Title: Early transcribed membrane protein 11.1 (PF3D7_1102700) in Plasmodium falciparum

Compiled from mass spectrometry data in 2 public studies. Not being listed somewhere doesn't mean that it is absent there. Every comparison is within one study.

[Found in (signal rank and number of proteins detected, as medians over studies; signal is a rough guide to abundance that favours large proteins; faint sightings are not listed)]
• gametocytes; no. 810 of 4300 (1 study)
• asexual blood stage (Plasmodium falciparum with Homo sapiens); no. 2900 of 5900 (1 study)

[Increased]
• DPL deletion vs wild type, day 6 — Plasmodium falciparum IGP2 gametocytes in cultured human red blood cells — 1.7x (n=4)
• DPL deletion vs wild type, day 9 — Plasmodium falciparum IGP2 gametocytes in cultured human red blood cells — 2.2x (n=4)
• DPL deletion vs wild type, day 12 — Plasmodium falciparum IGP2 gametocytes in cultured human red blood cells — 1.6x (n=4)

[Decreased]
• GID1 knockout vs wild type — Plasmodium falciparum parasites in cultured human red blood cells, whole cell lysate — 2.6x (n=5)